# Metabolites detected in normal human pancreas tissue by positive-mode LC-MS

Normal pancreas tissue, taken from people with or without pancreatic cancer, was profiled by untargeted reversed-phase liquid chromatography–mass spectrometry in positive ion mode. The pancreas is mostly exocrine acinar tissue that makes and secretes digestive enzymes, with scattered endocrine islets. Many identifications are tentative.

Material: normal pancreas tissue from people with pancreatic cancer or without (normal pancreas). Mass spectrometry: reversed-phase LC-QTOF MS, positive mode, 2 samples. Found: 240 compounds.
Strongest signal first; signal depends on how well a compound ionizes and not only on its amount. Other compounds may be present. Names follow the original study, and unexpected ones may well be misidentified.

Leucine
Phenylalanine
LPC 16:0 (tentative)
Tryptophan
Isoleucine
Hypoxanthine
LPC 14:0 (tentative)
Inosine
LPC 18:1 (tentative)
SM with a 16:0 acyl chain (tentative)
Acetylcarnitine
CAR 16:0 (tentative)
Tyrosine
LPC 18:2 (tentative)
Creatine
Nicotinamide
Valine
CAR 3:0 (tentative)
Methionine
Adenosine
MG 18:1
S-Adenosylhomocysteine
SM (tentative)
LPC 18:0 (tentative)
LPC 20:3 (tentative)
NAD+
CAR 18:1 (tentative)
AMP
SM with a 18:0 acyl chain (tentative)
CAR 4:0 (tentative)
Pyridoxal | seen in 1 of 2
5-Aminoimidazole ribotide (tentative)
Histidine
Isovalerylcarnitine (tentative)
Guanosine
PC 18:1_18:1
Carnitine
LPC 20:4 (tentative)
CAR 18:0 (tentative)
Choline
LPC 17:0 (tentative)
Pantothenic acid
Deoxyguanosine
dGMP
Proline
LPC 16:1 (tentative)
Deoxycytidine
CMP
3'-CMP
Spermidine
Sphingosine (tentative)
Acetylcholine
GMP
Cytidine
Lysine
Alanine
Dimethylarginine (tentative)
Creatinine
Methionyl-alanine (tentative)
CAR 12:0
DG 16:0_16:0 (tentative)
5-Hydroxytryptophan
Dethiobiotin
N-Acetylglutamic acid
5'-Deoxyadenosine | seen in 1 of 2
PC
Phosphocholine
Uridine
PC 18:2_18:2
Trimethylamine
Stearamide (tentative)
Glutamic acid | seen in 1 of 2
Estriol (tentative) | seen in 1 of 2
12-Hydroxydodecanoic acid
Tiglylcarnitine (tentative)
Bradykinin hydroxy-Pro(3) (tentative)
Hexitol
Adenine
Indolepyruvic acid (tentative)
5'-Methylthioadenosine
Kynurenine
LPC 22:6 (tentative)
C-Glycosyltryptophan (tentative) | seen in 1 of 2
Pipecolic acid
Hexose
6,7-Dihydrobiopterin or Dihydrobiopterin
AMP (tentative)
Sphinganine
Glycocholic acid
Tryptamine
S-Adenosylmethionine
Thyrotropin releasing hormone
Azelaic acid
LPC 22:5
Spermine
Histamine
N6-(delta2-Isopentenyl)adenine
Lumichrome | seen in 1 of 2
3-Methylhistamine
Testosterone
Uric acid
Methylhistidine
Glutamine | seen in 1 of 2
CAR 10:0 (tentative)
Xanthine
NADP+ | seen in 1 of 2
N-alpha-Acetyllysine
Glycerophosphocholine
Quinoline
CAR 10:1 (tentative)
Bradykinin (tentative) | seen in 1 of 2
Arg-Val-Trp
CDP-choline
N-Acetylaspartic acid
Corticosterone
Homocysteine
Nicotinamide mononucleotide
4-Quinolinecarboxylic acid
ADP
Ornithine | seen in 1 of 2
N6-Isopentenyladenine | seen in 1 of 2
Cytidine 2',3'-cyclic monophosphate or 2',3'-Cyclic CMP
N-Acetylcysteine
Thiamine
Ascorbic acid
Deoxyuridine
N-Acetylasparagine
Ophthalmic acid | seen in 1 of 2
Stachyose
Uracil | seen in 1 of 2
Glycine
N-Acetylhexosamine | seen in 1 of 2
Maleamic acid
Glycerophosphate | seen in 1 of 2
1-Methylnicotinamide
10-Hydroxydecanoic acid
Methylimidazoleacetic acid (tentative)
Pterin
Urobilin (tentative)
Monomethyl glutarate | seen in 1 of 2
Phosphoserine
Biopterin
FAD
1-Methyladenosine | seen in 1 of 2
Estradiol | seen in 1 of 2
UDP-N-acetylgalactosamine | seen in 1 of 2
cAMP or Cyclic AMP
Cortisol | seen in 1 of 2
Cholesterol
Aminohydroxybenzoic acid
N-Acetyl-beta-glucosaminylamine (tentative) | seen in 1 of 2
Biliverdin | seen in 1 of 2
Docosahexaenoic acid | seen in 1 of 2
2',3'-Cyclic AMP | seen in 1 of 2
Adenosine 2',3'-cyclic monophosphate | seen in 1 of 2
Glucosamine 6-phosphate
Methyl beta-D-galactoside | seen in 1 of 2
3-Ureidopropionic acid | seen in 1 of 2
Malic acid
Normetanephrine | seen in 1 of 2
2-Oxoglutaric acid
Thyroxine | seen in 1 of 2
2-Oxoadipic acid
N6,N6,N6-Trimethyllysine
2-Deoxyglucose
Cadaverine
alpha-Tocopherol
PC 42:10 | seen in 1 of 2
Leucyl-leucine (tentative) | seen in 1 of 2
Dehydroascorbic acid | seen in 1 of 2
Gamma-glutamyltyrosine (tentative) | seen in 1 of 2
Diethyl aminomalonate
Cystine
dCDP | seen in 1 of 2
IMP | seen in 1 of 2
3-Hydroxy-5-pregnan-20-one | seen in 1 of 2
Dopamine | seen in 1 of 2
Glycolithocholic acid ethyl ester | seen in 1 of 2
Carnosine | seen in 1 of 2
DG 16:0_16:0 | seen in 1 of 2
Glucose 6-phosphate
Thiamine pyrophosphate
Vanillylmandelic acid
CDP
Glutathione | seen in 1 of 2
6-Hydroxynicotinic acid
Cysteine
UDP-N-acetylglucosamine | seen in 1 of 2
Epinephrine | seen in 1 of 2
DHA | seen in 1 of 2
Orotidine 5'-monophosphate
dGDP | seen in 1 of 2
Glucosamine or Galactosamine or Mannosamine
dAMP | seen in 1 of 2
3-Hydroxykynurenine | seen in 1 of 2
Balenine
GDP-glucose
AICAR monophosphate | seen in 1 of 2
Citric acid | seen in 1 of 2
Estrone | seen in 1 of 2
Dihydroorotic acid
N-Methyltyramine (tentative)
4-Acetamidobutanoic acid | seen in 1 of 2
Raffinose | seen in 1 of 2
Ethyl 3-indoleacetate
Homocystine | seen in 1 of 2
Aminohydroxybutanoic acid | seen in 1 of 2
cGMP
Phosphonoacetic acid | seen in 1 of 2
Glucosamine 6-sulfate | seen in 1 of 2
gamma-Butyrolactone | seen in 1 of 2
L-DOPA or DOPA | seen in 1 of 2
Desmosterol | seen in 1 of 2
2'-Deoxyadenosine | seen in 1 of 2
Thiamine monophosphate | seen in 1 of 2
Suberic acid | seen in 1 of 2
Serine | seen in 1 of 2
Phenylacetylglutamine (tentative) | seen in 1 of 2
O-Succinylhomoserine
Phosphate | seen in 1 of 2
Deoxycarnitine | seen in 1 of 2
Citramalic acid | seen in 1 of 2
LL-2,6-Diaminoheptanedioic acid or LL-2,6-Diaminopimelic acid | seen in 1 of 2
Biotin | seen in 1 of 2
Retinol | seen in 1 of 2
Cotinine (tentative) | seen in 1 of 2
25-Hydroxycholesterol | seen in 1 of 2
Homogentisic acid | seen in 1 of 2
Histidinol | seen in 1 of 2
N1-Acetylspermine | seen in 1 of 2
Glycerol phosphate | seen in 1 of 2
Gulonolactone | seen in 1 of 2
Gulono-1,4-lactone | seen in 1 of 2
dTDP-glucose | seen in 1 of 2
N-Amidinoaspartic acid | seen in 1 of 2
Taurolithocholic acid | seen in 1 of 2
Imidazoleacetic acid | seen in 1 of 2
Fructose 1,6-bisphosphate | seen in 1 of 2
Allantoin | seen in 1 of 2
Oxomalonic acid | seen in 1 of 2

Free amino acids, led by leucine, phenylalanine and tryptophan, dominate the signal, followed by lysophosphatidylcholines, acylcarnitines and purines such as hypoxanthine and inosine. Hypoxanthine and inosine often build up as ATP breaks down between excision and freezing, so their levels may partly reflect handling. Signal in positive mode depends strongly on how well each compound ionizes, so ranks across compound classes are only a rough guide.